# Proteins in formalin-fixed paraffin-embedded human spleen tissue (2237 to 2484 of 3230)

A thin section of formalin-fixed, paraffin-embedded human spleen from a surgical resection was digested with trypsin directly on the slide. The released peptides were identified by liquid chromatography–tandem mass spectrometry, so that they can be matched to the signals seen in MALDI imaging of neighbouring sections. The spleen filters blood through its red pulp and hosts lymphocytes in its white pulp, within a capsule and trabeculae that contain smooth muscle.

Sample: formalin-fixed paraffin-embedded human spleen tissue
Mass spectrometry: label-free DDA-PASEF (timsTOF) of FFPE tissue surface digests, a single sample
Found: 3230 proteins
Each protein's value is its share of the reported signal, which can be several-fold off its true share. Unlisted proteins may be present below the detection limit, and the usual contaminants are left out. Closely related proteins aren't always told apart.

| Symbol | Accession | Protein name | Amount (ppm) |
| --- | --- | --- | --- |
| RGPD4 | Q7Z3J3 | RanBP2-like and GRIP domain-containing protein 4 | 18 |
| RGPD3 | A6NKT7 | RanBP2-like and GRIP domain-containing protein 3 | 18 |
| H3-3A | P84243 | Histone H3.3 | 18 |
| UPF3B | Q9BZI7 | Regulator of nonsense transcripts 3B | 17 |
| LUC7L3 | O95232 | Luc7-like protein 3 | 17 |
| EHMT2 | Q96KQ7 | Histone-lysine N-methyltransferase EHMT2 | 17 |
| SCRN2 | Q96FV2 | Secernin-2 | 17 |
| OXSR1 | O95747 | Serine/threonine-protein kinase OSR1 | 17 |
| PYM1 | Q9BRP8 | Partner of Y14 and mago | 17 |
| SNAP29 | O95721 | Synaptosomal-associated protein 29 | 17 |
| HEXB | P07686 | Beta-hexosaminidase subunit beta | 17 |
| SLC1A5 | Q15758 | Neutral amino acid transporter B(0) | 17 |
| ABCF3 | Q9NUQ8 | ATP-binding cassette sub-family F member 3 | 17 |
| PAFAH1B3 | Q15102 | Platelet-activating factor acetylhydrolase IB subunit alpha1 | 17 |
| OSGEP | Q9NPF4 | tRNA N6-adenosine threonylcarbamoyltransferase | 17 |
| TOMM34 | Q15785 | Mitochondrial import receptor subunit TOM34 | 17 |
| MTSS1 | O43312 | Protein MTSS 1 | 17 |
| MYOF | Q9NZM1 | Myoferlin | 17 |
| EPB41L1 | Q9H4G0 | Band 4.1-like protein 1 | 17 |
| DAG1 | Q14118 | Dystroglycan 1 | 17 |
| MRE11 | P49959 | Double-strand break repair protein MRE11 | 17 |
| PFDN5 | Q99471 | Prefoldin subunit 5 | 17 |
| MIA2 | Q96PC5 | Melanoma inhibitory activity protein 2 | 17 |
| GC | P02774 | Vitamin D-binding protein | 17 |
| SNX9 | Q9Y5X1 | Sorting nexin-9 | 17 |
| AP2M1 | Q96CW1 | AP-2 complex subunit mu | 17 |
| AP2B1 | P63010 | AP-2 complex subunit beta | 17 |
| ZHX2 | Q9Y6X8 | Zinc fingers and homeoboxes protein 2 | 17 |
| CSTF2T | Q9H0L4 | Cleavage stimulation factor subunit 2 tau variant | 17 |
| MARS1 | P56192 | Methionine--tRNA ligase, cytoplasmic | 17 |
| NTPCR | Q9BSD7 | Cancer-related nucleoside-triphosphatase | 17 |
| SFXN3 | Q9BWM7 | Sideroflexin-3 | 17 |
| FAM169A | Q9Y6X4 | Soluble lamin-associated protein of 75 kDa | 17 |
| SRPRA | P08240 | Signal recognition particle receptor subunit alpha | 17 |
| DTX3L | Q8TDB6 | E3 ubiquitin-protein ligase DTX3L | 17 |
| OAS3 | Q9Y6K5 | 2'-5'-oligoadenylate synthase 3 | 17 |
| SUGP1 | Q8IWZ8 | SURP and G-patch domain-containing protein 1 | 17 |
| CHMP1A | Q9HD42 | Charged multivesicular body protein 1a | 17 |
| MYBBP1A | Q9BQG0 | Myb-binding protein 1A | 17 |
| ARHGAP24 | Q8N264 | Rho GTPase-activating protein 24 | 17 |
| ERO1A | Q96HE7 | ERO1-like protein alpha | 17 |
| KIAA1217 | Q5T5P2 | Sickle tail protein homolog | 17 |
| EIF3K | Q9UBQ5 | Eukaryotic translation initiation factor 3 subunit K | 16 |
| RPAP3 | Q9H6T3 | RNA polymerase II-associated protein 3 | 16 |
| TANGO2 | Q6ICL3 | Transport and Golgi organization protein 2 homolog | 16 |
| RGPD8 | O14715 | RANBP2-like and GRIP domain-containing protein 8 | 16 |
| RGPD5 | Q99666 | RANBP2-like and GRIP domain-containing protein 5/6 | 16 |
| ALOX5 | P09917 | Polyunsaturated fatty acid 5-lipoxygenase | 16 |
| GBA1 | P04062 | Lysosomal acid glucosylceramidase | 16 |
| SEPTIN5 | Q99719 | Septin-5 | 16 |
| SPART | Q8N0X7 | Spartin | 16 |
| RAB21 | Q9UL25 | Ras-related protein Rab-21 | 16 |
| KPNA1 | P52294 | Importin subunit alpha-5 | 16 |
| NACC1 | Q96RE7 | Nucleus accumbens-associated protein 1 | 16 |
| TRA2A | Q13595 | Transformer-2 protein homolog alpha | 16 |
| NEMF | O60524 | Ribosome quality control complex subunit NEMF | 16 |
| ZNF148 | Q9UQR1 | Zinc finger protein 148 | 16 |
| ST13P4 | Q8IZP2 | Putative protein FAM10A4 | 16 |
| PPWD1 | Q96BP3 | Peptidylprolyl isomerase domain and WD repeat-containing protein 1 | 16 |
| RELA | Q04206 | Transcription factor p65 | 16 |
| RIF1 | Q5UIP0 | Telomere-associated protein RIF1 | 16 |
| ANK3 | Q12955 | Ankyrin-3 | 16 |
| SMARCA1 | P28370 | SWI/SNF-related matrix-associated actin-dependent regulator of chromatin subfamily A member 1 | 16 |
| TBL2 | Q9Y4P3 | Transducin beta-like protein 2 | 16 |
| NCOR2 | Q9Y618 | Nuclear receptor corepressor 2 | 16 |
| PFN2 | P35080 | Profilin-2 | 16 |
| SIGLEC1 | Q9BZZ2 | Sialoadhesin | 16 |
| VDAC3 | Q9Y277 | Non-selective voltage-gated ion channel VDAC3 | 16 |
| OGDH | Q02218 | 2-oxoglutarate dehydrogenase complex component E1 | 16 |
| NFKB2 | Q00653 | Nuclear factor NF-kappa-B p100 subunit | 16 |
| TRIQK | Q629K1 | Triple QxxK/R motif-containing protein | 16 |
| NXF1 | Q9UBU9 | Nuclear RNA export factor 1 | 16 |
| AGFG2 | O95081 | Arf-GAP domain and FG repeat-containing protein 2 | 16 |
| SNX12 | Q9UMY4 | Sorting nexin-12 | 16 |
| CBLL1 | Q75N03 | E3 ubiquitin-protein ligase Hakai | 16 |
| CD8A | P01732 | T-cell surface glycoprotein CD8 alpha chain | 16 |
| CIZ1 | Q9ULV3 | Cip1-interacting zinc finger protein | 16 |
| CCDC86 | Q9H6F5 | Coiled-coil domain-containing protein 86 | 16 |
| ATRX | P46100 | Transcriptional regulator ATRX | 16 |
| APOC3 | P02656 | Apolipoprotein C-III | 16 |
| TSC2 | P49815 | Tuberin | 16 |
| RAD23A | P54725 | UV excision repair protein RAD23 homolog A | 16 |
| PPP3CB | P16298 | Serine/threonine-protein phosphatase 2B catalytic subunit beta isoform | 16 |
| XRN1 | Q8IZH2 | 5'-3' exoribonuclease 1 | 16 |
| PHB2 | Q99623 | Prohibitin-2 | 16 |
| SLC25A5 | P05141 | ADP/ATP translocase 2 | 16 |
| PIP5K1C | O60331 | Phosphatidylinositol 4-phosphate 5-kinase type-1 gamma | 16 |
| PUM2 | Q8TB72 | Pumilio homolog 2 | 16 |
| GMFB | P60983 | Glia maturation factor beta | 16 |
| CENPC | Q03188 | Centromere protein C | 16 |
| DST | Q03001 | Dystonin | 16 |
| SMG9 | Q9H0W8 | Nonsense-mediated mRNA decay factor SMG9 | 16 |
| MX1 | P20591 | Interferon-induced GTP-binding protein Mx1 | 16 |
| RAP1A | P62834 | Ras-related protein Rap-1A | 16 |
| TMED9 | Q9BVK6 | Transmembrane emp24 domain-containing protein 9 | 15 |
| DNAJC7 | Q99615 | DnaJ homolog subfamily C member 7 | 15 |
| PAPSS2 | O95340 | Bifunctional 3'-phosphoadenosine 5'-phosphosulfate synthase 2 | 15 |
| STAM | Q92783 | Signal transducing adapter molecule 1 | 15 |
| ARF1 | P84077 | ADP-ribosylation factor 1 | 15 |
| BRD3 | Q15059 | Bromodomain-containing protein 3 | 15 |
| CCDC6 | Q16204 | Coiled-coil domain-containing protein 6 | 15 |
| ARF3 | P61204 | ADP-ribosylation factor 3 | 15 |
| CUL3 | Q13618 | Cullin-3 | 15 |
| PMM2 | O15305 | Phosphomannomutase 2 | 15 |
| ACSL1 | P33121 | Long-chain-fatty-acid--CoA ligase 1 | 15 |
| TMED8 | Q6PL24 | Protein TMED8 | 15 |
| RBM22 | Q9NW64 | Pre-mRNA-splicing factor RBM22 | 15 |
| PRF1 | P14222 | Perforin-1 | 15 |
| POLR2C | P19387 | DNA-directed RNA polymerase II subunit RPB3 | 15 |
| ANP32CP | O43423 | Putative uncharacterized protein ANP32CP | 15 |
| BCL2L13 | Q9BXK5 | Bcl-2-like protein 13 | 15 |
| LIG3 | P49916 | DNA ligase 3 | 15 |
| PPP2R2D | Q66LE6 | Serine/threonine-protein phosphatase 2A 55 kDa regulatory subunit B delta isoform | 15 |
| YIF1B | Q5BJH7 | Protein YIF1B | 15 |
| GNAQ | P50148 | Guanine nucleotide-binding protein G(q) subunit alpha | 15 |
| CDC27 | P30260 | Cell division cycle protein 27 homolog | 15 |
| MCRIP1 | C9JLW8 | Mapk-regulated corepressor-interacting protein 1 | 15 |
| ATP6V1B1 | P15313 | V-type proton ATPase subunit B, kidney isoform | 15 |
| PRKAA1 | Q13131 | 5'-AMP-activated protein kinase catalytic subunit alpha-1 | 15 |
| RASEF | Q8IZ41 | Ras and EF-hand domain-containing protein | 15 |
| CSPG4 | Q6UVK1 | Chondroitin sulfate proteoglycan 4 | 15 |
| NFIC | P08651 | Nuclear factor 1 C-type | 15 |
| CUL4B | Q13620 | Cullin-4B | 15 |
| BLMH | Q13867 | Bleomycin hydrolase | 15 |
| RAB34 | Q9BZG1 | Ras-related protein Rab-34 | 15 |
| TAPBP | O15533 | Tapasin | 15 |
| GPN1 | Q9HCN4 | GPN-loop GTPase 1 | 15 |
| UBE2K | P61086 | Ubiquitin-conjugating enzyme E2 K | 15 |
| DDX54 | Q8TDD1 | ATP-dependent RNA helicase DDX54 | 15 |
| SNRPB | P14678 | Small nuclear ribonucleoprotein-associated proteins B and B' | 15 |
| OTUD4 | Q01804 | OTU domain-containing protein 4 | 15 |
| ENG | P17813 | Endoglin | 15 |
| CHMP7 | Q8WUX9 | Charged multivesicular body protein 7 | 15 |
| ST6GAL1 | P15907 | Beta-galactoside alpha-2,6-sialyltransferase 1 | 15 |
| CCDC93 | Q567U6 | Coiled-coil domain-containing protein 93 | 15 |
| SLFN5 | Q08AF3 | Schlafen family member 5 | 14 |
| UBQLN4 | Q9NRR5 | Ubiquilin-4 | 14 |
| ACOT7 | O00154 | Cytosolic acyl coenzyme A thioester hydrolase | 14 |
| SYNE1 | Q8NF91 | Nesprin-1 | 14 |
| BCL7C | Q8WUZ0 | B-cell CLL/lymphoma 7 protein family member C | 14 |
| LSM6 | P62312 | U6 snRNA-associated Sm-like protein LSm6 | 14 |
| PPM1B | O75688 | Protein phosphatase 1B | 14 |
| MOB4 | Q9Y3A3 | MOB-like protein phocein | 14 |
| IGHG2 | P01859 | Immunoglobulin heavy constant gamma 2 | 14 |
| FN3K | Q9H479 | Fructosamine-3-kinase | 14 |
| TRMT61A | Q96FX7 | tRNA (adenine(58)-N(1))-methyltransferase catalytic subunit TRMT61A | 14 |
| LYSMD2 | Q8IV50 | LysM and putative peptidoglycan-binding domain-containing protein 2 | 14 |
| HEXIM1 | O94992 | Protein HEXIM1 | 14 |
| PRKACB | P22694 | cAMP-dependent protein kinase catalytic subunit beta | 14 |
| STAT5A | P42229 | Signal transducer and activator of transcription 5A | 14 |
| STAT5B | P51692 | Signal transducer and activator of transcription 5B | 14 |
| MCM3 | P25205 | DNA replication licensing factor MCM3 | 14 |
| VRK3 | Q8IV63 | Serine/threonine-protein kinase VRK3 | 14 |
| SPECC1 | Q5M775 | Cytospin-B | 14 |
| RBBP6 | Q7Z6E9 | E3 ubiquitin-protein ligase RBBP6 | 14 |
| NDUFB10 | O96000 | NADH dehydrogenase [ubiquinone] 1 beta subcomplex subunit 10 | 14 |
| ITGA4 | P13612 | Integrin alpha-4 | 14 |
| CPSF4 | O95639 | Cleavage and polyadenylation specificity factor subunit 4 | 14 |
| IARS1 | P41252 | Isoleucine--tRNA ligase, cytoplasmic | 14 |
| EXOSC6 | Q5RKV6 | Exosome complex component MTR3 | 14 |
| HIRIP3 | Q9BW71 | HIRA-interacting protein 3 | 14 |
| NR3C1 | P04150 | Glucocorticoid receptor | 14 |
| ISY1 | Q9ULR0 | Pre-mRNA-splicing factor ISY1 homolog | 14 |
| FGF2 | P09038 | Fibroblast growth factor 2 | 14 |
| ARID4B | Q4LE39 | AT-rich interactive domain-containing protein 4B | 14 |
| ABI3BP | Q7Z7G0 | Target of Nesh-SH3 | 14 |
| TMEM165 | Q9HC07 | Putative divalent cation/proton antiporter TMEM165 | 14 |
| SACM1L | Q9NTJ5 | Phosphatidylinositol-3-phosphatase SAC1 | 14 |
| EXOC3 | O60645 | Exocyst complex component 3 | 14 |
| DDX60 | Q8IY21 | Probable ATP-dependent RNA helicase DDX60 | 14 |
| FAM114A1 | Q8IWE2 | Protein NOXP20 | 14 |
| NFXL1 | Q6ZNB6 | NF-X1-type zinc finger protein NFXL1 | 14 |
| SBF1 | O95248 | Myotubularin-related protein 5 | 14 |
| NCK1 | P16333 | SH2/SH3 adapter protein NCK1 | 14 |
| SCARF1 | Q14162 | Scavenger receptor class F member 1 | 14 |
| SPAG7 | O75391 | Sperm-associated antigen 7 | 14 |
| MADD | Q8WXG6 | MAP kinase-activating death domain protein | 14 |
| PHF10 | Q8WUB8 | PHD finger protein 10 | 14 |
| IGLV3-9 | A0A075B6K5 | Immunoglobulin lambda variable 3-9 | 14 |
| PSMA6 | P60900 | Proteasome subunit alpha type-6 | 14 |
| PACS2 | Q86VP3 | Phosphofurin acidic cluster sorting protein 2 | 14 |
| GNG12 | Q9UBI6 | Guanine nucleotide-binding protein G(I)/G(S)/G(O) subunit gamma-12 | 14 |
| ADAM10 | O14672 | Disintegrin and metalloproteinase domain-containing protein 10 | 14 |
| ORM2 | P19652 | Alpha-1-acid glycoprotein 2 | 14 |
| SNX18 | Q96RF0 | Sorting nexin-18 | 14 |
| G3BP2 | Q9UN86 | Ras GTPase-activating protein-binding protein 2 | 13 |
| SRC | P12931 | Proto-oncogene tyrosine-protein kinase Src | 13 |
| CRYBG1 | Q9Y4K1 | Beta/gamma crystallin domain-containing protein 1 | 13 |
| GOT2 | P00505 | Aspartate aminotransferase, mitochondrial | 13 |
| SCRN1 | Q12765 | Secernin-1 | 13 |
| CNPY2 | Q9Y2B0 | Protein canopy homolog 2 | 13 |
| STRN4 | Q9NRL3 | Striatin-4 | 13 |
| KPNA4 | O00629 | Importin subunit alpha-3 | 13 |
| AARSD1 | Q9BTE6 | Alanyl-tRNA editing protein Aarsd1 | 13 |
| CD300A | Q9UGN4 | CMRF35-like molecule 8 | 13 |
| UBE2M | P61081 | NEDD8-conjugating enzyme Ubc12 | 13 |
| KYNU | Q16719 | Kynureninase | 13 |
| ADK | P55263 | Adenosine kinase | 13 |
| DCUN1D1 | Q96GG9 | DCN1-like protein 1 | 13 |
| DCP1A | Q9NPI6 | mRNA-decapping enzyme 1A | 13 |
| PRKAR2B | P31323 | cAMP-dependent protein kinase type II-beta regulatory subunit | 13 |
| CRYAB | P02511 | Alpha-crystallin B chain | 13 |
| SEC23IP | Q9Y6Y8 | SEC23-interacting protein | 13 |
| NUB1 | Q9Y5A7 | NEDD8 ultimate buster 1 | 13 |
| NCLN | Q969V3 | BOS complex subunit NCLN | 13 |
| STAU2 | Q9NUL3 | Double-stranded RNA-binding protein Staufen homolog 2 | 13 |
| DHX36 | Q9H2U1 | ATP-dependent DNA/RNA helicase DHX36 | 13 |
| TSSC4 | Q9Y5U2 | U5 small nuclear ribonucleoprotein TSSC4 | 13 |
| EXOC8 | Q8IYI6 | Exocyst complex component 8 | 13 |
| ITPKB | P27987 | Inositol-trisphosphate 3-kinase B | 13 |
| AIDA | Q96BJ3 | Axin interactor, dorsalization-associated protein | 13 |
| NNT | Q13423 | NAD(P) transhydrogenase, mitochondrial | 13 |
| FXR2 | P51116 | RNA-binding protein FXR2 | 13 |
| CBL | P22681 | E3 ubiquitin-protein ligase CBL | 13 |
| FOXO3 | O43524 | Forkhead box protein O3 | 13 |
| SAP130 | Q9H0E3 | Histone deacetylase complex subunit SAP130 | 13 |
| TUBB8 | Q3ZCM7 | Tubulin beta-8 chain | 13 |
| DENR | O43583 | Density-regulated protein | 13 |
| DDX50 | Q9BQ39 | ATP-dependent RNA helicase DDX50 | 13 |
| TMEM43 | Q9BTV4 | Transmembrane protein 43 | 13 |
| UCHL5 | Q9Y5K5 | Ubiquitin carboxyl-terminal hydrolase isozyme L5 | 13 |
| PAXBP1 | Q9Y5B6 | PAX3- and PAX7-binding protein 1 | 13 |
| LAMB1 | P07942 | Laminin subunit beta-1 | 13 |
| SMARCD2 | Q92925 | SWI/SNF-related matrix-associated actin-dependent regulator of chromatin subfamily D member 2 | 13 |
| PNKP | Q96T60 | Bifunctional polynucleotide phosphatase/kinase | 13 |
| DDB2 | Q92466 | DNA damage-binding protein 2 | 13 |
| WASL | O00401 | Actin nucleation-promoting factor WASL | 13 |
| RBM47 | A0AV96 | RNA-binding protein 47 | 13 |
| GUSB | P08236 | Beta-glucuronidase | 13 |
| APOA2 | P02652 | Apolipoprotein A-II | 13 |
| KAT7 | O95251 | Histone acetyltransferase KAT7 | 13 |
| TMEM214 | Q6NUQ4 | Transmembrane protein 214 | 13 |
| LRPAP1 | P30533 | Alpha-2-macroglobulin receptor-associated protein | 13 |
| DNAJC13 | O75165 | DnaJ homolog subfamily C member 13 | 12 |
| RNF113A | O15541 | E3 ubiquitin-protein ligase RNF113A | 12 |
| NHLRC2 | Q8NBF2 | NHL repeat-containing protein 2 | 12 |
| ENTPD1 | P49961 | Ectonucleoside triphosphate diphosphohydrolase 1 | 12 |
| OLFML3 | Q9NRN5 | Olfactomedin-like protein 3 | 12 |
| FASN | P49327 | Fatty acid synthase | 12 |
| RECQL | P46063 | ATP-dependent DNA helicase Q1 | 12 |
| RPRD1A | Q96P16 | Regulation of nuclear pre-mRNA domain-containing protein 1A | 12 |
| ABL1 | P00519 | Tyrosine-protein kinase ABL1 | 12 |
| TMEM40 | Q8WWA1 | Transmembrane protein 40 | 12 |
| FARSB | Q9NSD9 | Phenylalanine--tRNA ligase beta subunit | 12 |
| PHRF1 | Q9P1Y6 | PHD and RING finger domain-containing protein 1 | 12 |
| PLCB2 | Q00722 | 1-phosphatidylinositol 4,5-bisphosphate phosphodiesterase beta-2 | 12 |
| GATA6 | Q92908 | Transcription factor GATA-6 | 12 |
| NDRG3 | Q9UGV2 | Protein NDRG3 | 12 |